## HexCer 25:0;O

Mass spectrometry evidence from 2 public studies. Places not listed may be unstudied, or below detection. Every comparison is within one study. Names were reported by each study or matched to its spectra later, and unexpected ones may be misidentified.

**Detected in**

• epididymal adipose tissue (Mus musculus) [1 study]
• cerebral cortex (Mus musculus) [1 study]
• liver (Mus musculus) [1 study]
• skeletal muscle (Mus musculus) [1 study]

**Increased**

• aged (112 weeks) vs young (8 weeks) — femoral muscle of male C57BL/6J mice — 1.7× (n=5)